# Small molecules in untreated human keratinocyte lines, reversed-phase LC-MS positive mode

Cell extracts from three untreated human keratinocyte lines (BS4, HAHA and PAK) were profiled by reversed-phase liquid chromatography with quadrupole time-of-flight mass spectrometry in positive ion mode. They serve as the baseline for a study of cytokine effects on keratinocyte metabolism in the context of psoriasis.

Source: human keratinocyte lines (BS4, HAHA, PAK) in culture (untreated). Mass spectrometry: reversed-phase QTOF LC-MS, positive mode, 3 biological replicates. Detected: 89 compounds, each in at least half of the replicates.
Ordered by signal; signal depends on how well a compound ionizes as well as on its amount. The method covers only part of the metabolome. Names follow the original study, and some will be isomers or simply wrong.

| rank | name | detected in |
| --- | --- | --- |
| 1 | Norleucine or Leucine | 3/3 |
| 2 | Isoleucine | 3/3 |
| 3 | 5-Oxoproline | 3/3 |
| 4 | Tyrosine | 3/3 |
| 5 | Tryptophan | 3/3 |
| 6 | Methionine | 3/3 |
| 7 | Glycerophosphocholine | 3/3 |
| 8 | Adenine | 3/3 |
| 9 | Phenylalanine | 3/3 |
| 10 | Valine | 3/3 |
| 11 | Deoxyguanosine | 3/3 |
| 12 | Adenosine | 3/3 |
| 13 | SM 18:1;O2/24:0 | 2/3 |
| 14 | 5-Aminovaleric acid | 3/3 |
| 15 | Betaine | 3/3 |
| 16 | Glutathione or Glutathione disulfide | 3/3 |
| 17 | Proline | 3/3 |
| 18 | MG 18:1 | 3/3 |
| 19 | AMP | 3/3 |
| 20 | 5'-Methylthioadenosine | 3/3 |
| 21 | LPC 16:0 | 3/3 |
| 22 | Inosine | 3/3 |
| 23 | Guanosine | 3/3 |
| 24 | N-Acetylserine | 3/3 |
| 25 | Creatine | 3/3 |
| 26 | PC 16:0_18:0 | 3/3 |
| 27 | Spermidine | 3/3 |
| 28 | Phosphocholine | 3/3 |
| 29 | Galactosamine or Mannosamine | 2/3 |
| 30 | S-Adenosylhomocysteine | 3/3 |
| 31 | Glutamic acid | 3/3 |
| 32 | Lathosterol | 3/3 |
| 33 | Cholesterol | 3/3 |
| 34 | Nicotinamide | 3/3 |
| 35 | dGMP | 3/3 |
| 36 | NAD+ | 3/3 |
| 37 | 2-Methylmaleic acid | 3/3 |
| 38 | Guanine | 2/3 |
| 39 | N-Acetylputrescine | 3/3 |
| 40 | Pantothenic acid | 3/3 |
| 41 | N-Acetylglutamic acid | 3/3 |
| 42 | Carnitine | 3/3 |
| 43 | Choline | 3/3 |
| 44 | CAR 2:0 | 3/3 |
| 45 | ADP | 3/3 |
| 46 | gamma-Glutamylcysteine | 3/3 |
| 47 | 5'-Deoxyadenosine | 3/3 |
| 48 | Oleic acid | 3/3 |
| 49 | Thiamine | 3/3 |
| 50 | Histidine | 3/3 |
| 51 | Threonine | 3/3 |
| 52 | S-Adenosylmethionine | 3/3 |
| 53 | N-Acetylalanine | 3/3 |
| 54 | Citric acid | 3/3 |
| 55 | MG 14:0 | 3/3 |
| 56 | N-Acetylmethionine | 3/3 |
| 57 | 3-Methyladenine | 3/3 |
| 58 | UDP-N-acetylgalactosamine | 3/3 |
| 59 | Kynurenine | 3/3 |
| 60 | GMP | 3/3 |
| 61 | UDP-N-acetylglucosamine | 2/3 |
| 62 | LPC 20:0 | 2/3 |
| 63 | Azelaic acid | 2/3 |
| 64 | Ophthalmic acid | 2/3 |
| 65 | N2-Acetyllysine | 2/3 |
| 66 | 10-Hydroxydecanoic acid | 3/3 |
| 67 | dAMP | 2/3 |
| 68 | dGDP | 2/3 |
| 69 | 4-Pyridoxic acid | 2/3 |
| 70 | N-Acetylleucine | 3/3 |
| 71 | Serine | 2/3 |
| 72 | Glucosamine | 2/3 |
| 73 | Acetylcholine | 3/3 |
| 74 | Elaidic acid | 3/3 |
| 75 | Putrescine | 3/3 |
| 76 | Suberic acid | 2/3 |
| 77 | N-Methyl-D-aspartic acid | 2/3 |
| 78 | FAD | 3/3 |
| 79 | N-Acetylgalactosamine | 2/3 |
| 80 | Cadaverine | 3/3 |
| 81 | 4-Methyl-2-oxovaleric acid | 2/3 |
| 82 | 3-Aminoisobutyric acid | 3/3 |
| 83 | Trigonelline | 2/3 |
| 84 | 3-Amino-4-hydroxybenzoic acid | 2/3 |
| 85 | Desmosterol | 2/3 |
| 86 | N1-Acetylspermine | 2/3 |
| 87 | ADP-ribose | 3/3 |
| 88 | CAR 16:0 | 2/3 |
| 89 | 3-Methyl-2-butenal | 2/3 |

Branched-chain and aromatic amino acids dominate, together with 5-oxoproline, glycerophosphocholine, glutathione and nucleosides.